Negative-mode metabolites in water from CTAB-degrading membrane biofilm reactors at low oxygen pressure

Biofilms grown on composite or polypropylene gas-permeable membranes were fed 160 mg/L cetyltrimethylammonium bromide (CTAB) with 3 g/L ammonium, with oxygen supplied at low pressure. Cleavage of CTAB releases a 16-carbon alkyl chain that can be oxidized to palmitic acid and shortened by beta-oxidation. Filtered reactor liquid was analysed by targeted HILIC LC-MS/MS in negative ion mode.

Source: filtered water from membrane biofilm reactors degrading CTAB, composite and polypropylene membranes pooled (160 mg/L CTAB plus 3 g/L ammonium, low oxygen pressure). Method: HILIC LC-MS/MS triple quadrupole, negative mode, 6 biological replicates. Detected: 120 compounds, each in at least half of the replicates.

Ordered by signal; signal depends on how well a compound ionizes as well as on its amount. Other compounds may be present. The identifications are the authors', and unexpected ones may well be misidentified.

| compound | detected in |
| --- | --- |
| Stearic acid | 6/6 |
| Palmitic acid | 6/6 |
| Pentadecanoic acid | 6/6 |
| Myristic acid | 6/6 |
| Lauric acid | 6/6 |
| Heptadecanoic acid | 6/6 |
| Nonadecanoic acid | 6/6 |
| Caprylic acid | 6/6 |
| Methylmalonic acid | 6/6 |
| Succinic acid | 6/6 |
| Isovaleric acid | 6/6 |
| Suberic acid | 6/6 |
| Capric acid | 6/6 |
| 4-Methylvaleric acid or Hexanoic acid | 6/6 |
| Galactonic acid | 6/6 |
| 2-Oxoisovaleric acid or Maleic acid | 6/6 |
| 3-Methyl-2-oxovaleric acid | 6/6 |
| 2-Oxoglutaric acid | 6/6 |
| 2-Methylbutyric acid or Valeric acid | 6/6 |
| Sebacic acid | 6/6 |
| Azelaic acid | 6/6 |
| 4-Methyl-2-oxopentanoic acid or 3-Methyl-2-oxovaleric acid | 6/6 |
| 2,3-Dihydroxybenzoic acid | 6/6 |
| Citraconic acid | 6/6 |
| Salicylic acid | 6/6 |
| Lactic acid | 6/6 |
| 2-Hydroxyglutaric acid | 6/6 |
| Glutaconic acid | 6/6 |
| 3-Hexenedioic acid | 6/6 |
| 2-Hydroxyphenylacetic acid or 3-Hydroxyphenylacetic acid | 6/6 |
| Malic acid | 6/6 |
| 4-Hydroxybenzoic acid | 6/6 |
| myo-Inositol | 6/6 |
| 4-Hydroxyphenylpyruvic acid | 6/6 |
| Phenylacetic acid | 6/6 |
| p-Tolylacetic acid or 4-Ethylbenzoic acid | 6/6 |
| Benzoic acid | 6/6 |
| 2-Methylglutaric acid | 6/6 |
| N-Acetylmuramic acid | 6/6 |
| m-Coumaric acid | 6/6 |
| Mannose | 6/6 |
| Galactitol | 6/6 |
| Fumaric acid | 6/6 |
| 3-Methyladipic acid | 6/6 |
| Adipic acid | 6/6 |
| Protocatechuic acid | 6/6 |
| 4-Hydroxyphenylacetic acid or Mandelic acid | 6/6 |
| Isocitric acid | 6/6 |
| Sorbitol | 6/6 |
| Levulinic acid | 6/6 |
| Trehalose | 6/6 |
| Xylonic acid | 6/6 |
| 2-Hydroxybutyric acid or Malonic acid | 6/6 |
| 4-Hydroxybenzaldehyde | 6/6 |
| Glucose | 6/6 |
| Malonic acid | 6/6 |
| UDP | 6/6 |
| 6-Phosphogluconic acid | 4/6 |
| Fructose or Galactose | 6/6 |
| Fructose 6-phosphate or Glucose 6-phosphate | 6/6 |
| Glyoxylic acid | 6/6 |
| Mannitol | 6/6 |
| Isobutyric acid | 6/6 |
| Mannose 6-phosphate | 5/6 |
| p-Coumaric acid | 6/6 |
| Glutaric acid | 6/6 |
| Glyceric acid | 6/6 |
| Glucose 1-phosphate | 6/6 |
| Lactose | 6/6 |
| Citric acid | 6/6 |
| Cellobiose | 6/6 |
| Leucic acid | 6/6 |
| 4-Hydroxy-3-methylbenzoic acid | 6/6 |
| Homovanillic acid | 6/6 |
| Glycolic acid | 6/6 |
| Ribose 5-phosphate | 6/6 |
| Phthalic acid | 6/6 |
| Fructose 1,6-bisphosphate | 6/6 |
| Phenylpyruvic acid | 6/6 |
| 3-Hydroxybutyric acid | 6/6 |
| Aconitic acid | 6/6 |
| Gluconic acid | 6/6 |
| Raffinose | 6/6 |
| Gentisic acid | 6/6 |
| Gibberellic acid | 6/6 |
| Glyceraldehyde 3-phosphate | 6/6 |
| Galacturonic acid | 6/6 |
| Methyl alpha-D-glucopyranoside | 6/6 |
| 4-Methoxyphenylacetic acid | 5/6 |
| Xylitol | 6/6 |
| Arabitol | 6/6 |
| Phenylglyoxylic acid | 6/6 |
| Phosphoenolpyruvic acid | 6/6 |
| Glucose 1,6-bisphosphate | 6/6 |
| Muconic acid | 5/6 |
| Pyruvic acid | 6/6 |
| 3-Phenyllactic acid | 6/6 |
| Ferulic acid | 6/6 |
| 2-Oxobutanoic acid | 6/6 |
| Naproxen | 6/6 |
| Ribose | 6/6 |
| Xylulose 5-phosphate | 6/6 |
| Homogentisic acid | 6/6 |
| Vanillic acid | 6/6 |
| Shikimic acid | 6/6 |
| Ribitol | 6/6 |
| Stachyose | 5/6 |
| 2-Furoic acid | 6/6 |
| Xylose | 6/6 |
| 3-Phosphoglyceric acid | 6/6 |
| Erythrose | 6/6 |
| Oxaloacetic acid | 6/6 |
| 3-Hydroxyisovaleric acid | 6/6 |
| Arabinose | 6/6 |
| Ethylmalonic acid | 6/6 |
| Glucuronic acid | 6/6 |
| dUMP | 6/6 |
| Methyl succinate | 6/6 |
| Mucic acid | 4/6 |
| Galactinol | 6/6 |

Saturated fatty acids dominate, with palmitic and myristic acids, proposed intermediates of CTAB breakdown, among the strongest signals alongside stearic acid. A series of shorter fatty acids and dicarboxylic acids such as suberic, sebacic and azelaic acid is also seen. Long-chain fatty acids such as stearic and palmitic acid can also leach from filters and plastics, so part of their signal may be background.